Title: Bovine corpus luteum on days 8–12 versus days 5–7 of the estrous cycle [1-217 of 434]

Corpora lutea from slaughtered German Fleckvieh dairy cows were staged by macroscopic inspection. Between the first and second week after ovulation the gland moves from rapid growth and vascularization to a mature, fully progesterone-secreting state. Whole-tissue extracts were compared by label-free mass spectrometry.

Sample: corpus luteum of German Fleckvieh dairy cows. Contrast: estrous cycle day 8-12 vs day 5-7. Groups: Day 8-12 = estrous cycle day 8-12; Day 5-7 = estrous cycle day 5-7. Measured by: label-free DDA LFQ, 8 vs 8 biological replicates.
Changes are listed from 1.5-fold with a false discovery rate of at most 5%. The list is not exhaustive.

Of 1659 proteins compared, 214 were higher and 220 lower in “Day 8-12” than in “Day 5-7”.

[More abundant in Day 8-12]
A-kinase anchoring protein 12 (AKAP12) — 13×, 8/8 agree, q=0.0005
Fatty acid-binding protein, heart (FABP3) — 10×, 8/8 agree, q=0.0001
N-ribosyldihydronicotinamide:quinone reductase 2 (NQO2) — 6.9×, 8/8 agree, q=0.001
Citramalyl-CoA lyase (CLYBL) — 6.9×, 8/8 agree, q=0.008
Propionyl-CoA carboxylase alpha chain, mitochondrial (PCCA) — 6.7×, 8/8 agree, q=0.0002
Short/branched chain specific acyl-CoA dehydrogenase, mitochondrial (ACADSB) — 6×, 8/8 agree, q=0.002
Superoxide dismutase [Mn], mitochondrial (SOD2) — 5.9×, 8/8 agree, q=0.0005
Aldehyde dehydrogenase 1A1 (ALDH1A1) — 5.9×, 8/8 agree, q=0.0007
Lysosomal alpha-glucosidase (GAA) — 5.4×, 8/8 agree, q=0.002
Inositol-3-phosphate synthase 1 (ISYNA1) — 5×, 8/8 agree, q=0.0005
Pyruvate carboxylase, mitochondrial (PC) — 5×, 5/5 agree, q=0.0005
Dynamin-1-like protein (DNM1L) — 4.7×, 8/8 agree, q=0.002
Early endosome antigen 1 (EEA1) — 4.6×, 7/7 agree, q=0.002
N(G),N(G)-dimethylarginine dimethylaminohydrolase 1 (DDAH1) — 4.6×, 8/8 agree, q=0.001
Serine protease inhibitor clade E member 2 (SERPINE2) — 4.5×, 5/5 agree, q=0.004
Succinyl-CoA:3-ketoacid-coenzyme A transferase (OXCT1) — 4.5×, 7/7 agree, q=0.005
DPP7 protein (DPP7) — 4.4×, 7/7 agree, q=0.0007
Fructose-bisphosphate aldolase (ALDOC) — 4.4×, 8/8 agree, q=0.0002
Beta-hexosaminidase subunit alpha (HEXA) — 4.1×, 8/8 agree, q=0.0003
Monoacylglycerol lipase ABHD6 (ABHD6) — 3.9×, 8/8 agree, q=0.001
Ester hydrolase C11orf54 homolog (Q2HJH3) — 3.9×, 5/5 agree, q=0.009
Es1 protein (ES1) — 3.9×, 8/8 agree, q=0.002
isoleucine--tRNA ligase (IARS2) — 3.8×, 8/8 agree, q=0.009
Enoyl-CoA hydratase, mitochondrial (ECHS1) — 3.8×, 8/8 agree, q=0.0005
Propionyl-CoA carboxylase beta chain, mitochondrial (PCCB) — 3.7×, 7/8 agree, q=0.01
Utrophin (UTRN) — 3.6×, 7/8 agree, q=0.04
Cytosol aminopeptidase (LAP3) — 3.5×, 8/8 agree, q=0.0004
Heat shock 70 kDa protein 1B (HSPA1B) — 3.5×, 8/8 agree, q=0.0003
Glutathione S-transferase (GSTA1) — 3.4×, 8/8 agree, q=0.0001
Very-long-chain 3-oxoacyl-CoA reductase (HSD17B12) — 3.4×, 8/8 agree, q=0.0005
Electron transfer flavoprotein subunit beta (ETFB) — 3.3×, 8/8 agree, q=0.0003
Adrenal ferredoxin (FDX1) — 3.3×, 8/8 agree, q=0.002
Propionate--CoA ligase (ACSS2) — 3.3×, 8/8 agree, q=0.009
Pre-B-cell leukemia transcription factor-interacting protein 1 (PBXIP1) — 3.2×, 8/8 agree, q=0.02
Aldehyde dehydrogenase, mitochondrial (ALDH2) — 3.1×, 8/8 agree, q=0.0006
Prostaglandin reductase 2 (PTGR2) — 3.1×, 8/8 agree, q=0.003
inorganic diphosphatase (PPA2) — 3.1×, 7/8 agree, q=0.003
Guanylate kinase (GUK1) — 3×, 7/7 agree, q=0.007
short-chain acyl-CoA dehydrogenase (ACADS) — 3×, 7/8 agree, q=0.001
NHL repeat containing 3 (NHLRC3) — 3×, 7/7 agree, q=0.002
Thioredoxin-dependent peroxide reductase, mitochondrial (PRDX3) — 3×, 8/8 agree, q=0.0008
Electron transfer flavoprotein subunit alpha, mitochondrial (ETFA) — 3×, 8/8 agree, q=0.0007
Beta-galactosidase (GLB1) — 3×, 8/8 agree, q=0.0005
Protein S100-B (S100B) — 2.9×, 8/8 agree, q=0.01
Periostin (POSTN) — 2.9×, 5/6 agree, q=0.05
Zeta-crystallin (CRYZ) — 2.9×, 8/8 agree, q=0.001
sulfite oxidase (SUOX) — 2.9×, 8/8 agree, q=0.001
methylcrotonoyl-CoA carboxylase (MCCC2) — 2.9×, 7/7 agree, q=0.04
TP53 regulated inhibitor of apoptosis 1 (TRIAP1) — 2.9×, 7/7 agree, q=0.002
3-ketoacyl-CoA thiolase, mitochondrial (ACAA2) — 2.8×, 8/8 agree, q=0.0006
Glutathione S-transferase (GSTM3) — 2.8×, 8/8 agree, q=0.001
Oxaloacetate tautomerase FAHD2A, mitochondrial (FAHD2A/FAHD2B) — 2.8×, 8/8 agree, q=0.006
Beta-hexosaminidase (HEXB) — 2.8×, 8/8 agree, q=0.0006
Hydroxyacylglutathione hydrolase, mitochondrial (HAGH) — 2.7×, 8/8 agree, q=0.001
Carnitine O-palmitoyltransferase 2, mitochondrial (CPT2) — 2.7×, 8/8 agree, q=0.005
Fumarate hydratase, mitochondrial (FH) — 2.7×, 8/8 agree, q=0.001
Lymphocyte cytosolic protein 1 (LCP1) — 2.7×, 7/7 agree, q=0.02
EH domain containing 4 (EHD4) — 2.7×, 6/6 agree, q=0.01
Sulfide quinone oxidoreductase (SQOR) — 2.7×, 8/8 agree, q=0.003
2,4-dienoyl-CoA reductase 1 (DECR1) — 2.7×, 6/6 agree, q=0.003
Epoxide hydrolase (EPHX1) — 2.6×, 8/8 agree, q=0.006
Glutathione S-transferase Mu 1 (GSTM1) — 2.6×, 8/8 agree, q=0.002
Delta(14)-sterol reductase TM7SF2 (TM7SF2) — 2.5×, 8/8 agree, q=0.01
Carnitine O-acetyltransferase (CRAT) — 2.5×, 8/8 agree, q=0.007
NmrA-like family domain-containing protein 1 (NMRAL1) — 2.5×, 7/7 agree, q=0.005
Superoxide dismutase [Cu-Zn] (SOD1) — 2.5×, 8/8 agree, q=0.0008
10 kDa heat shock protein, mitochondrial (HSPE1) — 2.5×, 8/8 agree, q=0.005
3-hydroxyacyl-CoA dehydrogenase (HADH) — 2.5×, 8/8 agree, q=0.001
Glycine cleavage system H protein, mitochondrial (GCSH) — 2.5×, 7/8 agree, q=0.03
Fibulin-5 (FBLN5) — 2.4×, 5/6 agree, q=0.03
N-acetylgalactosamine-6-sulfatase (GALNS) — 2.4×, 7/7 agree, q=0.02
Lysosomal protective protein (CTSA) — 2.4×, 8/8 agree, q=0.002
NADH dehydrogenase [ubiquinone] iron-sulfur protein 4, mitochondrial (NDUFS4) — 2.4×, 6/6 agree, q=0.01
Adenosine 5'-monophosphoramidase HINT2 (HINT2) — 2.4×, 8/8 agree, q=0.002
Isovaleryl-CoA dehydrogenase, mitochondrial (IVD) — 2.4×, 8/8 agree, q=0.003
Tumor protein D52 (TPD52) — 2.3×, 7/7 agree, q=0.002
Pyruvate dehydrogenase protein X component (PDHX) — 2.3×, 7/7 agree, q=0.01
Fructose-1,6-bisphosphatase 1 (FBP1) — 2.3×, 8/8 agree, q=0.009
Alpha-N-acetylgalactosaminidase (NAGA) — 2.3×, 8/8 agree, q=0.0008
Nicotinate-nucleotide pyrophosphorylase [carboxylating] (QPRT) — 2.3×, 8/8 agree, q=0.003
Phosphomannomutase 2 (PMM2) — 2.3×, 8/8 agree, q=0.0005
Tissue alpha-L-fucosidase (FUCA1) — 2.3×, 8/8 agree, q=0.001
Tricarboxylate transport protein, mitochondrial (SLC25A1) — 2.3×, 8/8 agree, q=0.006
Phosphatidylethanolamine-binding protein 1 (PEBP1) — 2.3×, 8/8 agree, q=0.002
Allograft inflammatory factor 1 like (AIF1L) — 2.3×, 7/7 agree, q=0.005
Protein FAM136A (FAM136A) — 2.3×, 7/7 agree, q=0.004
glycogenin glucosyltransferase (GYG1) — 2.3×, 8/8 agree, q=0.001
Isocitrate dehydrogenase [NADP] cytoplasmic (IDH1) — 2.2×, 8/8 agree, q=0.0002
3-hydroxyacyl-CoA dehydrogenase type-2 (HSD17B10) — 2.2×, 8/8 agree, q=0.01
5, 3-nucleotidase, cytosolic (NT5C) — 2.2×, 5/5 agree, q=0.03
BCL2 like 13 (BCL2L13) — 2.2×, 6/6 agree, q=0.008
NADPH:adrenodoxin oxidoreductase, mitochondrial (FDXR) — 2.2×, 8/8 agree, q=0.001
Branched-chain-amino-acid aminotransferase, mitochondrial (BCAT2) — 2.2×, 8/8 agree, q=0.02
Heat shock protein beta-6 (HSPB6) — 2.2×, 8/8 agree, q=0.002
Cytochrome c oxidase copper chaperone COX17 (COX17) — 2.2×, 6/6 agree, q=0.003
Parkinson disease protein 7 homolog (PARK7) — 2.2×, 8/8 agree, q=0.0007
Succinate--CoA ligase [GDP-forming] subunit beta, mitochondrial (SUCLG2) — 2.1×, 8/8 agree, q=0.001
Mitochondrial import inner membrane translocase subunit Tim10 (TIMM10) — 2.1×, 8/8 agree, q=0.01
Glutathione S-transferase LANCL1 (LANCL1) — 2.1×, 8/8 agree, q=0.0009
Glucose-6-phosphate 1-dehydrogenase (G6PD) — 2.1×, 8/8 agree, q=0.002
Proteasome activator complex subunit 2 (PSME2) — 2.1×, 8/8 agree, q=0.0007
Tripeptidyl-peptidase 1 (TPP1) — 2.1×, 8/8 agree, q=0.002
60 kDa heat shock protein, mitochondrial (HSPD1) — 2.1×, 8/8 agree, q=0.003
14 kDa phosphohistidine phosphatase (PHPT1) — 2.1×, 8/8 agree, q=0.001
Trifunctional enzyme subunit beta, mitochondrial (HADHB) — 2×, 8/8 agree, q=0.0009
Cytochrome c oxidase subunit 5B, mitochondrial (COX5B) — 2×, 7/8 agree, q=0.009
Dihydrolipoyl dehydrogenase, mitochondrial (DLD) — 2×, 8/8 agree, q=0.004

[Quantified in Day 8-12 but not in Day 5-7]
Folate hydrolase 1B (FOLH1B) — 7/8 replicates

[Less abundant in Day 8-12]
Transferrin receptor protein 1 (TFRC) — 11×, 2/2 agree, q=0.0005
GMP synthase (glutamine-hydrolyzing) (GMPS) — 8.1×, 4/4 agree, q=0.01
Proliferating cell nuclear antigen (PCNA) — 6.2×, 8/8 agree, q=0.0004
Splicing factor 3B subunit 3 (SF3B3) — 4.9×, 7/7 agree, q=0.0006
C4b-binding protein alpha chain (C4BPA) — 4.9×, 6/6 agree, q=0.007
Cysteine and glycine-rich protein 3 (CSRP3) — 4.7×, 7/7 agree, q=0.005
L-lactate dehydrogenase A chain (LDHA) — 4.4×, 7/8 agree, q=0.008
Cytoskeleton associated protein 4 (CKAP4) — 4.4×, 8/8 agree, q=0.0005
Eukaryotic translation initiation factor 3 subunit A (EIF3A) — 4.2×, 7/7 agree, q=0.003
Metallothionein-2 (MT2A) — 4.1×, 2/2 agree, q=0.005
CD5 molecule like (CD5L) — 3.6×, 8/8 agree, q=0.002
von Willebrand factor (VWF) — 3.5×, 4/4 agree, q=0.02
D-3-phosphoglycerate dehydrogenase (PHGDH) — 3.5×, 8/8 agree, q=0.002
Sushi domain-containing protein (G3N0S9) — 3.2×, 8/8 agree, q=0.002
Vigilin (HDLBP) — 3.1×, 8/8 agree, q=0.01
Importin 7 (IPO7) — 3.1×, 3/3 agree, q=0.004
Eukaryotic translation initiation factor 3 subunit L (EIF3L) — 3.1×, 6/6 agree, q=0.04
Pentraxin 3 (PTX3) — 3×, 2/2 agree, q=0.009
Eukaryotic translation initiation factor 3 subunit C (EIF3C) — 3×, 7/7 agree, q=0.02
UPF1 RNA helicase and ATPase (UPF1) — 3×, 3/3 agree, q=0.02
peptidylprolyl isomerase (FKBP5) — 3×, 8/8 agree, q=0.008
116 kDa U5 small nuclear ribonucleoprotein component (EFTUD2) — 2.9×, 5/5 agree, q=0.006
Coatomer subunit alpha (COPA) — 2.9×, 8/8 agree, q=0.02
Interleukin enhancer binding factor 3 (ILF3) — 2.8×, 6/6 agree, q=0.002
Leucine-rich repeat-containing protein 59 (LRRC59) — 2.8×, 7/7 agree, q=0.001
Procollagen-lysine,2-oxoglutarate 5-dioxygenase 1 (PLOD1) — 2.8×, 8/8 agree, q=0.005
Large ribosomal subunit protein uL3 (RPL3) — 2.8×, 7/7 agree, q=0.001
Small ribosomal subunit protein uS12 (RPS23) — 2.7×, 5/5 agree, q=0.0006
Proliferation-associated 2G4 (PA2G4) — 2.7×, 8/8 agree, q=0.0002
ATP-dependent RNA helicase A (DHX9) — 2.7×, 6/6 agree, q=0.03
Pre-mRNA-processing factor 19 (PRPF19) — 2.6×, 7/7 agree, q=0.002
Plasminogen (PLG) — 2.6×, 7/7 agree, q=0.02
Tubulin alpha-1C chain (TUBA1C) — 2.6×, 4/4 agree, q=0.002
Metalloproteinase inhibitor 1 (TIMP1) — 2.6×, 8/8 agree, q=0.008
Integrin alpha-5 (ITGA5) — 2.5×, 7/7 agree, q=0.01
Large ribosomal subunit protein uL16 (RPL10/RPL10L) — 2.5×, 7/7 agree, q=0.009
Drebrin 1 (DBN1) — 2.5×, 8/8 agree, q=0.001
Small ribosomal subunit protein uS5 (RPS2) — 2.5×, 6/6 agree, q=0.009
3-phosphoadenosine 5-phosphosulfate synthase 1 (PAPSS1) — 2.5×, 3/3 agree, q=0.01
Ig-like domain-containing protein (G5E513) — 2.5×, 8/8 agree, q=0.0005
Eukaryotic initiation factor 4A-I (EIF4A1) — 2.5×, 8/8 agree, q=0.0005
Prothrombin (F2) — 2.4×, 7/8 agree, q=0.006
Putative helicase MOV-10 (MOV10) — 2.4×, 4/4 agree, q=0.05
Translocon-associated protein subunit alpha (SSR1) — 2.4×, 8/8 agree, q=0.0004
Vitronectin (VTN) — 2.4×, 8/8 agree, q=0.001
AP-2 complex subunit alpha (AP2A1) — 2.4×, 5/5 agree, q=0.004
Coronin (CORO1C) — 2.4×, 7/7 agree, q=0.01
Small ribosomal subunit protein eS4 (RPS4) — 2.4×, 8/8 agree, q=0.005
Small ribosomal subunit protein eS27 (RPS27) — 2.4×, 6/6 agree, q=0.0008
Uncharacterized protein (LOC107131209) — 2.4×, 8/8 agree, q=0.008
Protein transport protein Sec61 subunit alpha isoform 1 (SEC61A1) — 2.4×, 5/5 agree, q=0.007
Myoferlin (MYOF) — 2.4×, 8/8 agree, q=0.03
Large ribosomal subunit protein eL8 (RPL7A) — 2.4×, 4/4 agree, q=0.001
Peptidyl-prolyl cis-trans isomerase FKBP10 (FKBP10) — 2.3×, 8/8 agree, q=0.0005
Eukaryotic translation initiation factor 3 subunit H (EIF3H) — 2.3×, 7/7 agree, q=0.003
Small ribosomal subunit protein uS9 (RPS16) — 2.3×, 7/7 agree, q=0.001
Inter-alpha-trypsin inhibitor heavy chain H1 (ITIH1) — 2.3×, 8/8 agree, q=0.001
Small ribosomal subunit protein uS17 (RPS11) — 2.3×, 8/8 agree, q=0.005
Nucleosome assembly protein 1-like 1 (NAP1L1) — 2.3×, 8/8 agree, q=0.0005
Serine hydroxymethyltransferase, mitochondrial (SHMT2) — 2.3×, 7/7 agree, q=0.002
Peptidyl-prolyl cis-trans isomerase FKBP11 (FKBP11) — 2.2×, 5/5 agree, q=0.007
procollagen-proline 3-dioxygenase (P3H1) — 2.2×, 8/8 agree, q=0.02
Histone-binding protein RBBP4 (RBBP4) — 2.2×, 8/8 agree, q=0.007
Large ribosomal subunit protein eL14 (RPL14) — 2.2×, 2/2 agree, q=0.008
Myosin-9 (MYH9) — 2.2×, 8/8 agree, q=0.001
Sodium/potassium-transporting ATPase subunit alpha-1 (ATP1A1) — 2.2×, 8/8 agree, q=0.001
Serpin family G member 1 (SERPING1) — 2.2×, 8/8 agree, q=0.001
Apolipoprotein D (APOD) — 2.2×, 8/8 agree, q=0.01
heme oxygenase (biliverdin-producing) (HMOX2) — 2.2×, 8/8 agree, q=0.002
Phospholipid hydroperoxide glutathione peroxidase (GPX4) — 2.2×, 8/8 agree, q=0.002
procollagen-lysine 5-dioxygenase (PLOD2) — 2.2×, 7/8 agree, q=0.03
procollagen-lysine 5-dioxygenase (PLOD3) — 2.2×, 6/6 agree, q=0.03
Large ribosomal subunit protein eL38 (RPL38) — 2.2×, 8/8 agree, q=0.001
Elongation factor 2 (EEF2) — 2.2×, 8/8 agree, q=0.0006
Small ribosomal subunit protein uS7 (RPS5) — 2.2×, 8/8 agree, q=0.006
Cartilage associated protein (CRTAP) — 2.1×, 4/4 agree, q=0.009
Small ribosomal subunit protein eS17 (RPS17) — 2.1×, 6/6 agree, q=0.002
Large ribosomal subunit protein uL10 (RPLP0) — 2.1×, 8/8 agree, q=0.0001
Inter-alpha-trypsin inhibitor heavy chain 2 (ITIH2) — 2.1×, 8/8 agree, q=0.0008
Large ribosomal subunit protein eL21 (RPL21) — 2.1×, 4/4 agree, q=0.005
Eukaryotic translation initiation factor 3 subunit B (EIF3B) — 2.1×, 7/7 agree, q=0.03
Catenin delta 1 (CTNND1) — 2.1×, 5/5 agree, q=0.01
Procollagen galactosyltransferase 1 (COLGALT1) — 2.1×, 8/8 agree, q=0.04
Tripartite motif containing 28 (TRIM28) — 2.1×, 8/8 agree, q=0.006
glutaminase (GLS) — 2.1×, 5/5 agree, q=0.02
Eukaryotic translation initiation factor 2A (EIF2A) — 2.1×, 4/4 agree, q=0.03
Caprin-1 (CAPRIN1) — 2.1×, 6/6 agree, q=0.02
Phosphatidylinositol-glycan-specific phospholipase D (GPLD1) — 2.1×, 4/4 agree, q=0.02
Peptidyl-prolyl cis-trans isomerase FKBP9 (FKBP9) — 2.1×, 8/8 agree, q=0.003
Small ribosomal subunit protein eS10 (RPS10) — 2.1×, 8/8 agree, q=0.03
Actin-related protein 2/3 complex subunit 1B (ARPC1B) — 2×, 6/6 agree, q=0.007
Large ribosomal subunit protein uL1 (RPL10A) — 2×, 8/8 agree, q=0.006
Small ribosomal subunit protein eS19 (RPS19) — 2×, 8/8 agree, q=0.0004
Putative lipid scramblase CLPTM1 (CLPTM1) — 2×, 3/3 agree, q=0.004
Ras GTPase-activating protein-binding protein 1 (G3BP1) — 2×, 8/8 agree, q=0.002
Small ribosomal subunit protein uS13 (RPS18) — 2×, 8/8 agree, q=0.004
Tubulin beta-6 chain (TUBB6) — 2×, 8/8 agree, q=0.006
Serpin A3-8 (SERPINA3-8) — 2×, 3/3 agree, q=0.006
Heat shock protein HSP 90-beta (HSP90AB1) — 2×, 7/8 agree, q=0.003
Large ribosomal subunit protein uL30 (RPL7) — 2×, 7/8 agree, q=0.01
Staphylococcal nuclease domain-containing protein 1 (SND1) — 2×, 8/8 agree, q=0.0004
Coatomer subunit gamma-1 (COPG1) — 2×, 8/8 agree, q=0.01
Histidine-rich glycoprotein (HRG) — 2×, 8/8 agree, q=0.003
ATP-dependent 6-phosphofructokinase, liver type (PFKL) — 2×, 7/7 agree, q=0.01
Immunoglobulin J chain (JCHAIN) — 2×, 5/5 agree, q=0.02
Small ribosomal subunit protein uS8 (RPS15A) — 2×, 7/8 agree, q=0.02
Protein-glutamine gamma-glutamyltransferase 2 (TGM2) — 2×, 8/8 agree, q=0.007

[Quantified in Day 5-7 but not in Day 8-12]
Pentraxin family member (CRP) — 8/8 replicates
Ig-like domain-containing protein (A0A3Q1LU84) — 7/8 replicates

Proliferation and protein-synthesis markers are lower in the mid-cycle gland, including PCNA, the transferrin receptor, several translation initiation factor 3 subunits and ribosomal proteins. Mitochondrial enzymes of fatty acid, ketone-body, propionate and branched-chain amino acid catabolism (PCCA, PCCB, ACADSB, OXCT1, ECHS1, IVD) and pyruvate carboxylase are higher. Some plasma proteins such as C4BPA and CD5L are lower, which may partly reflect less blood in the tissue.